== Oryza sativa CUTA1, Protein CutA 1, chloroplastic ==

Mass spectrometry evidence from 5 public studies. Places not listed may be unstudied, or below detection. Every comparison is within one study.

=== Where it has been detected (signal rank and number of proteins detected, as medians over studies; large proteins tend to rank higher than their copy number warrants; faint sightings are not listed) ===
* leaf: #1400 of 4500 (2 studies, 720 to 2100)
* seed: #2500 of 6000 (1 study)
* shoot: #2400 of 4300 (1 study)
* shoot (Oryza sativa with Rhizoctonia solani): #2400 of 4300 (1 study)
* seedling: #2500 of 4200 (1 study)

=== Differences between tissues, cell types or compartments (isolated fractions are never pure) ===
* Oryza sativa; seed vs leaf: 4.9x higher (n=3)